Drosophila melanogaster Hip14, Palmitoyltransferase Hip14

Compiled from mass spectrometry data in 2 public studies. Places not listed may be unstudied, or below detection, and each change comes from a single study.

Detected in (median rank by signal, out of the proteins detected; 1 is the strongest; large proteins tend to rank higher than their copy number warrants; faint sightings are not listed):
larva [#3400 of 5000 (1 study)]
prepupa [#4100 of 6900 (1 study)]

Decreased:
dissected guts of adult female Drosophila melanogaster | P. entomophila infection (16 h) vs uninfected | 1.8× (n=5)